## Transmembrane protein 256 (tmem256), Danio rerio

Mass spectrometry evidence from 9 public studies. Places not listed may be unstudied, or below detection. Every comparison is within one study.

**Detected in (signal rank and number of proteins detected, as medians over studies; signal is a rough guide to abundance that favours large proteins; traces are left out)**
* gastrointestinal tract — no. 260 of 1700 (1 study)
* brain — no. 190 of 800 (1 study)
* retina — no. 440 of 1300 (1 study)
* embryo — no. 2900 of 7700 (1 study)
* atrium — no. 2400 of 5300 (1 study)
* ventricle — no. 2500 of 5000 (1 study)
* larva — no. 2800 of 6000 (1 study)
* larval trunk — no. 3400 of 5700 (1 study)
* liver — no. 3600 of 5200 (1 study)

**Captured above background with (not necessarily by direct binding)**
* ventricles of adult zebrafish hearts | fully decellularized vs native whole ventricles | quantified only in fully decellularized (n=3)
* ventricles of adult zebrafish hearts | half-decellularized vs native whole ventricles | quantified only in half decellularized (n=3)